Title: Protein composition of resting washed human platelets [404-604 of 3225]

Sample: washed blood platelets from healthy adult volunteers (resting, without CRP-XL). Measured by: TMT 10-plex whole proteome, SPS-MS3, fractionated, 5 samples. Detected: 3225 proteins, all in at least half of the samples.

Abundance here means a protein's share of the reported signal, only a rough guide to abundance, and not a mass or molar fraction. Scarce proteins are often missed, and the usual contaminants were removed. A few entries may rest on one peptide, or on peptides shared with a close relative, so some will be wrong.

404. VDAC1, Non-selective voltage-gated ion channel VDAC1 [P21796]; 340 ppm
405. FLOT1, Flotillin-1 [O75955]; 340 ppm
406. REEP5, Receptor expression-enhancing protein 5 [Q00765]; 340 ppm
407. ADAM10, Disintegrin and metalloproteinase domain-containing protein 10 [O14672]; 340 ppm
408. RAN, GTP-binding nuclear protein Ran [P62826]; 340 ppm
409. GNG5, Guanine nucleotide-binding protein G(I)/G(S)/G(O) subunit gamma-5 [P63218]; 340 ppm
410. GARS1, Glycine--tRNA ligase [P41250]; 340 ppm
411. ANO6, Anoctamin-6 [Q4KMQ2]; 340 ppm
412. TOR4A, Torsin-4A [Q9NXH8]; 340 ppm
413. APPL2, DCC-interacting protein 13-beta [Q8NEU8]; 340 ppm
414. UBASH3B, Ubiquitin-associated and SH3 domain-containing protein B [Q8TF42]; 340 ppm
415. ATP5PB, ATP synthase peripheral stalk subunit b, mitochondrial [P24539]; 340 ppm
416. GPD2, Glycerol-3-phosphate dehydrogenase, mitochondrial [P43304]; 330 ppm
417. EIF4A1, Eukaryotic initiation factor 4A-I [P60842]; 330 ppm
418. ETFA, Electron transfer flavoprotein subunit alpha, mitochondrial [P13804]; 330 ppm
419. RALB, Ras-related protein Ral-B [P11234]; 330 ppm
420. PSME2, Proteasome activator complex subunit 2 [Q9UL46]; 330 ppm
421. IST1, IST1 homolog [P53990]; 330 ppm
422. IPO5, Importin-5 [O00410]; 330 ppm
423. UBE2L3, Ubiquitin-conjugating enzyme E2 L3 [P68036]; 330 ppm
424. GSPT1, Eukaryotic peptide chain release factor GTP-binding subunit ERF3A [P15170]; 330 ppm
425. COPG1, Coatomer subunit gamma-1 [Q9Y678]; 320 ppm
426. GP6, Platelet glycoprotein VI [Q9HCN6]; 320 ppm
427. LAP3, Cytosol aminopeptidase [P28838]; 320 ppm
428. HPSE, Heparanase [Q9Y251]; 320 ppm
429. CLIC4, Chloride intracellular channel protein 4 [Q9Y696]; 320 ppm
430. HARS1, Histidine--tRNA ligase, cytoplasmic [P12081]; 320 ppm
431. MCU, Calcium uniporter protein, mitochondrial [Q8NE86]; 320 ppm
432. FHL1, Four and a half LIM domains protein 1 [Q13642]; 320 ppm
433. PPIF, Peptidyl-prolyl cis-trans isomerase F, mitochondrial [P30405]; 310 ppm
434. MYO18A, Unconventional myosin-XVIIIa [Q92614]; 310 ppm
435. CMIP, C-Maf-inducing protein [Q8IY22]; 310 ppm
436. UBR4, E3 ubiquitin-protein ligase UBR4 [Q5T4S7]; 310 ppm
437. CMTM5, CKLF-like MARVEL transmembrane domain-containing protein 5 [Q96DZ9]; 310 ppm
438. LIMA1, LIM domain and actin-binding protein 1 [Q9UHB6]; 310 ppm
439. VPS13C, Intermembrane lipid transfer protein VPS13C [Q709C8]; 310 ppm
440. MYH14, Myosin-14 [Q7Z406]; 310 ppm
441. UBE2O, (E3-independent) E2 ubiquitin-conjugating enzyme [Q9C0C9]; 310 ppm
442. LRRC59, Leucine-rich repeat-containing protein 59 [Q96AG4]; 310 ppm
443. NT5C3A, Cytosolic 5'-nucleotidase 3A [Q9H0P0]; 300 ppm
444. ANXA7, Annexin A7 [P20073]; 300 ppm
445. CD226, CD226 antigen [Q15762]; 300 ppm
446. PAICS, Bifunctional phosphoribosylaminoimidazole carboxylase/phosphoribosylaminoimidazole succinocarboxamide synthetase [P22234]; 300 ppm
447. EIF4G1, Eukaryotic translation initiation factor 4 gamma 1 [Q04637]; 300 ppm
448. EEF1B2, Elongation factor 1-beta [P24534]; 300 ppm
449. MANF, Mesencephalic astrocyte-derived neurotrophic factor [P55145]; 300 ppm
450. TBXAS1, Thromboxane-A synthase [P24557]; 300 ppm
451. MPST, 3-mercaptopyruvate sulfurtransferase [P25325]; 300 ppm
452. NHERF1, Na(+)/H(+) exchange regulatory cofactor NHE-RF1 [O14745]; 300 ppm
453. PHB2, Prohibitin-2 [Q99623]; 300 ppm
454. AP2A1, AP-2 complex subunit alpha-1 [O95782]; 300 ppm
455. C4B, Complement C4-B [P0C0L5]; 290 ppm
456. ZNF185, Zinc finger protein 185 [O15231]; 290 ppm
457. ACADVL, Very long-chain specific acyl-CoA dehydrogenase, mitochondrial [P49748]; 290 ppm
458. ECE1, Endothelin-converting enzyme 1 [P42892]; 290 ppm
459. HADH, Hydroxyacyl-coenzyme A dehydrogenase, mitochondrial [Q16836]; 290 ppm
460. GNA13, Guanine nucleotide-binding protein subunit alpha-13 [Q14344]; 290 ppm
461. GUCY1B1, Guanylate cyclase soluble subunit beta-1 [Q02153]; 290 ppm
462. UQCRC2, Cytochrome b-c1 complex subunit 2, mitochondrial [P22695]; 290 ppm
463. USO1, General vesicular transport factor p115 [O60763]; 280 ppm
464. SEC22B, Vesicle-trafficking protein SEC22b [O75396]; 280 ppm
465. PRKAR2B, cAMP-dependent protein kinase type II-beta regulatory subunit [P31323]; 280 ppm
466. MICAL1, [F-actin]-monooxygenase MICAL1 [Q8TDZ2]; 280 ppm
467. RTN1, Reticulon-1 [Q16799]; 280 ppm
468. ICAM2, Intercellular adhesion molecule 2 [P13598]; 280 ppm
469. APOA4, Apolipoprotein A-IV [P06727]; 280 ppm
470. IDH1, Isocitrate dehydrogenase [NADP] cytoplasmic [O75874]; 280 ppm
471. APOE, Apolipoprotein E [P02649]; 280 ppm
472. SARS1, Serine--tRNA ligase, cytoplasmic [P49591]; 280 ppm
473. ASAP2, Arf-GAP with SH3 domain, ANK repeat and PH domain-containing protein 2 [O43150]; 280 ppm
474. PGM2, Phosphopentomutase [Q96G03]; 270 ppm
475. OPA1, Dynamin-like GTPase OPA1, mitochondrial [O60313]; 270 ppm
476. NHLRC2, NHL repeat-containing protein 2 [Q8NBF2]; 270 ppm
477. ASAP1, Arf-GAP with SH3 domain, ANK repeat and PH domain-containing protein 1 [Q9ULH1]; 270 ppm
478. EIF4B, Eukaryotic translation initiation factor 4B [P23588]; 270 ppm
479. KLC1, Kinesin light chain 1 [Q07866]; 270 ppm
480. STX7, Syntaxin-7 [O15400]; 270 ppm
481. LGALSL, Galectin-related protein [Q3ZCW2]; 270 ppm
482. BLVRA, Biliverdin reductase A [P53004]; 270 ppm
483. CLIP1, CAP-Gly domain-containing linker protein 1 [P30622]; 270 ppm
484. ITPR2, Inositol 1,4,5-trisphosphate-gated calcium channel ITPR2 [Q14571]; 270 ppm
485. ATP1A1, Sodium/potassium-transporting ATPase subunit alpha-1 [P05023]; 270 ppm
486. EIF4H, Eukaryotic translation initiation factor 4H [Q15056]; 270 ppm
487. NID2, Nidogen-2 [Q14112]; 270 ppm
488. TPD52L2, Tumor protein D54 [O43399]; 270 ppm
489. PFKL, ATP-dependent 6-phosphofructokinase, liver type [P17858]; 270 ppm
490. RAB13, Ras-related protein Rab-13 [P51153]; 270 ppm
491. DOK2, Docking protein 2 [O60496]; 260 ppm
492. SBDS, Ribosome maturation protein SBDS [Q9Y3A5]; 260 ppm
493. HNRNPK, Heterogeneous nuclear ribonucleoprotein K [P61978]; 260 ppm
494. CYRIB, CYFIP-related Rac1 interactor B [Q9NUQ9]; 260 ppm
495. ANK1, Ankyrin-1 [P16157]; 260 ppm
496. PA2G4, Proliferation-associated protein 2G4 [Q9UQ80]; 260 ppm
497. MAPK1, Mitogen-activated protein kinase 1 [P28482]; 260 ppm
498. MYO5A, Unconventional myosin-Va [Q9Y4I1]; 260 ppm
499. CAPZA2, F-actin-capping protein subunit alpha-2 [P47755]; 260 ppm
500. RDX, Radixin [P35241]; 260 ppm
501. AKR7A2, Aflatoxin B1 aldehyde reductase member 2 [O43488]; 250 ppm
502. SNX6, Sorting nexin-6 [Q9UNH7]; 250 ppm
503. CPT1A, Carnitine O-palmitoyltransferase 1, liver isoform [P50416]; 250 ppm
504. TXNDC5, Thioredoxin domain-containing protein 5 [Q8NBS9]; 250 ppm
505. KTN1, Kinectin [Q86UP2]; 250 ppm
506. RUFY1, RUN and FYVE domain-containing protein 1 [Q96T51]; 250 ppm
507. ERBIN, Erbin [Q96RT1]; 250 ppm
508. ITGA2, Integrin alpha-2 [P17301]; 250 ppm
509. LY6G6F, Lymphocyte antigen 6 complex locus protein G6f [Q5SQ64]; 250 ppm
510. PLCG2, 1-phosphatidylinositol 4,5-bisphosphate phosphodiesterase gamma-2 [P16885]; 250 ppm
511. ABI1, Abl interactor 1 [Q8IZP0]; 250 ppm
512. GLUD1, Glutamate dehydrogenase 1, mitochondrial [P00367]; 250 ppm
513. TGFB1I1, Transforming growth factor beta-1-induced transcript 1 protein [O43294]; 250 ppm
514. FDPS, Farnesyl pyrophosphate synthase [P14324]; 250 ppm
515. DAB2, Disabled homolog 2 [P98082]; 250 ppm
516. NSF, Vesicle-fusing ATPase [P46459]; 250 ppm
517. PTPN11, Tyrosine-protein phosphatase non-receptor type 11 [Q06124]; 250 ppm
518. ADD3, Gamma-adducin [Q9UEY8]; 250 ppm
519. ECPAS, Proteasome adapter and scaffold protein ECM29 [Q5VYK3]; 250 ppm
520. ANXA4, Annexin A4 [P09525]; 250 ppm
521. TSG101, Tumor susceptibility gene 101 protein [Q99816]; 250 ppm
522. PSMC1, 26S proteasome regulatory subunit 4 [P62191]; 250 ppm
523. RAB37, Ras-related protein Rab-37 [Q96AX2]; 240 ppm
524. HUWE1, E3 ubiquitin-protein ligase HUWE1 [Q7Z6Z7]; 240 ppm
525. SH3GLB1, Endophilin-B1 [Q9Y371]; 240 ppm
526. CSRP1, Cysteine and glycine-rich protein 1 [P21291]; 240 ppm
527. CBR1, Carbonyl reductase [NADPH] 1 [P16152]; 240 ppm
528. PSMC3, 26S proteasome regulatory subunit 6A [P17980]; 240 ppm
529. SULT1A3, Sulfotransferase 1A3 [P0DMM9]; 240 ppm
530. GRIPAP1, GRIP1-associated protein 1 [Q4V328]; 240 ppm
531. PRKAA1, 5'-AMP-activated protein kinase catalytic subunit alpha-1 [Q13131]; 240 ppm
532. NDUFA4, Cytochrome c oxidase subunit NDUFA4 [O00483]; 240 ppm
533. SEPTIN6, Septin-6 [Q14141]; 240 ppm
534. MTSS1, Protein MTSS 1 [O43312]; 240 ppm
535. ESYT2, Extended synaptotagmin-2 [A0FGR8]; 240 ppm
536. TPM2, Tropomyosin beta chain [P07951]; 240 ppm
537. VDAC2, Non-selective voltage-gated ion channel VDAC2 [P45880]; 240 ppm
538. MOB1B, MOB kinase activator 1B [Q7L9L4]; 240 ppm
539. NAPA, Alpha-soluble NSF attachment protein [P54920]; 240 ppm
540. DNM2, Dynamin-2 [P50570]; 240 ppm
541. PCMT1, Protein-L-isoaspartate(D-aspartate) O-methyltransferase [P22061]; 240 ppm
542. RAB18, Ras-related protein Rab-18 [Q9NP72]; 240 ppm
543. SNX2, Sorting nexin-2 [O60749]; 230 ppm
544. SERPINC1, Antithrombin-III [P01008]; 230 ppm
545. TAOK3, Serine/threonine-protein kinase TAO3 [Q9H2K8]; 230 ppm
546. HSD17B12, Very-long-chain 3-oxoacyl-CoA reductase [Q53GQ0]; 230 ppm
547. AP3B1, AP-3 complex subunit beta-1 [O00203]; 230 ppm
548. RAB32, Ras-related protein Rab-32 [Q13637]; 230 ppm
549. CD2AP, CD2-associated protein [Q9Y5K6]; 230 ppm
550. COX4I1, Cytochrome c oxidase subunit 4 isoform 1, mitochondrial [P13073]; 230 ppm
551. STK10, Serine/threonine-protein kinase 10 [O94804]; 230 ppm
552. UQCRC1, Cytochrome b-c1 complex subunit 1, mitochondrial [P31930]; 230 ppm
553. AP2B1, AP-2 complex subunit beta [P63010]; 230 ppm
554. PKHD1L1, Fibrocystin-L [Q86WI1]; 230 ppm
555. MTMR12, Myotubularin-related protein 12 [Q9C0I1]; 230 ppm
556. PSMD11, 26S proteasome non-ATPase regulatory subunit 11 [O00231]; 220 ppm
557. BCAP29, B-cell receptor-associated protein 29 [Q9UHQ4]; 220 ppm
558. PICALM, Phosphatidylinositol-binding clathrin assembly protein [Q13492]; 220 ppm
559. PPP1R9B, Neurabin-2 [Q96SB3]; 220 ppm
560. PAK2, Serine/threonine-protein kinase PAK 2 [Q13177]; 220 ppm
561. AK3, GTP:AMP phosphotransferase AK3, mitochondrial [Q9UIJ7]; 220 ppm
562. SQOR, Sulfide:quinone oxidoreductase, mitochondrial [Q9Y6N5]; 220 ppm
563. TRIM58, E3 ubiquitin-protein ligase TRIM58 [Q8NG06]; 220 ppm
564. SLMAP, Sarcolemmal membrane-associated protein [Q14BN4]; 220 ppm
565. SPCS2, Signal peptidase complex subunit 2 [Q15005]; 220 ppm
566. ABCC4, ATP-binding cassette sub-family C member 4 [O15439]; 220 ppm
567. WARS1, Tryptophan--tRNA ligase, cytoplasmic [P23381]; 220 ppm
568. FCER1G, High affinity immunoglobulin epsilon receptor subunit gamma [P30273]; 220 ppm
569. DCTN3, Dynactin subunit 3 [O75935]; 220 ppm
570. ACAP1, Arf-GAP with coiled-coil, ANK repeat and PH domain-containing protein 1 [Q15027]; 220 ppm
571. ALOX12, Polyunsaturated fatty acid lipoxygenase ALOX12 [P18054]; 220 ppm
572. PTK2, Focal adhesion kinase 1 [Q05397]; 220 ppm
573. MYO1C, Unconventional myosin-Ic [O00159]; 220 ppm
574. ZZEF1, Zinc finger ZZ-type and EF-hand domain-containing protein 1 [O43149]; 220 ppm
575. RABGAP1, Rab GTPase-activating protein 1 [Q9Y3P9]; 210 ppm
576. ATL1, Atlastin-1 [Q8WXF7]; 210 ppm
577. PSMD3, 26S proteasome non-ATPase regulatory subunit 3 [O43242]; 210 ppm
578. CAMK1, Calcium/calmodulin-dependent protein kinase type 1 [Q14012]; 210 ppm
579. DENND3, DENN domain-containing protein 3 [A2RUS2]; 210 ppm
580. CLIP2, CAP-Gly domain-containing linker protein 2 [Q9UDT6]; 210 ppm
581. ATP6V1E1, V-type proton ATPase subunit E 1 [P36543]; 210 ppm
582. RHEB, GTP-binding protein Rheb [Q15382]; 210 ppm
583. DDOST, Dolichyl-diphosphooligosaccharide--protein glycosyltransferase 48 kDa subunit [P39656]; 210 ppm
584. RAP1GDS1, Rap1 GTPase-GDP dissociation stimulator 1 [P52306]; 210 ppm
585. XPNPEP1, Xaa-Pro aminopeptidase 1 [Q9NQW7]; 210 ppm
586. TKFC, Triokinase/FMN cyclase [Q3LXA3]; 210 ppm
587. RGCC, Regulator of cell cycle RGCC [Q9H4X1]; 210 ppm
588. CACYBP, Calcyclin-binding protein [Q9HB71]; 210 ppm
589. SERPINH1, Serpin H1 [P50454]; 210 ppm
590. CDV3, Protein CDV3 homolog [Q9UKY7]; 210 ppm
591. TOM1L2, TOM1-like protein 2 [Q6ZVM7]; 210 ppm
592. STK38, Serine/threonine-protein kinase 38 [Q15208]; 210 ppm
593. SMTN, Smoothelin [P53814]; 210 ppm
594. IPO7, Importin-7 [O95373]; 210 ppm
595. RAP1GAP2, Rap1 GTPase-activating protein 2 [Q684P5]; 210 ppm
596. WAS, Actin nucleation-promoting factor WAS [P42768]; 210 ppm
597. USP9X, Ubiquitin carboxyl-terminal hydrolase 9X [Q93008]; 210 ppm
598. CTSA, Lysosomal protective protein [P10619]; 210 ppm
599. SEC23A, Protein transport protein Sec23A [Q15436]; 200 ppm
600. SOD2, Superoxide dismutase [Mn], mitochondrial [P04179]; 200 ppm
601. PSMD13, 26S proteasome non-ATPase regulatory subunit 13 [Q9UNM6]; 200 ppm
602. SEPTIN11, Septin-11 [Q9NVA2]; 200 ppm
603. DNAJB11, DnaJ homolog subfamily B member 11 [Q9UBS4]; 200 ppm
604. ATP5MG, ATP synthase F(0) complex subunit g, mitochondrial [O75964]; 200 ppm